**Vitis vinifera VIT_06s0004g04510, Heat shock cognate 70 kDa protein**

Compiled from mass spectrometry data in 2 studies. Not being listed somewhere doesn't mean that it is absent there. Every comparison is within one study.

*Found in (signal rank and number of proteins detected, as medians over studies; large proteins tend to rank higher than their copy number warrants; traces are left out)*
- leaf petiole (Vitis vinifera with Grapevine red blotch virus)  #550 of 4000 (1 study)
- berry mesocarp  #320 of 1400 (1 study)
- young leaf (Vitis vinifera with Grapevine red blotch virus)  #510 of 2400 (1 study)
- young leaf  #620 of 2400 (1 study)
- leaf (Vitis vinifera with Grapevine red blotch virus)  #1300 of 3000 (1 study)
- leaf  #1300 of 2900 (1 study)
- leaf petiole  #1500 of 3900 (1 study)

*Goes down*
- veraison vs pre-veraison — berry mesocarp of Niagara Rosada grapevine — 1.9-fold (n=3)
- post-veraison vs pre-veraison — berry mesocarp of Niagara Rosada grapevine — 3.6-fold (n=3)
- post-veraison vs veraison — berry mesocarp of Niagara Rosada grapevine — 1.8-fold (n=3)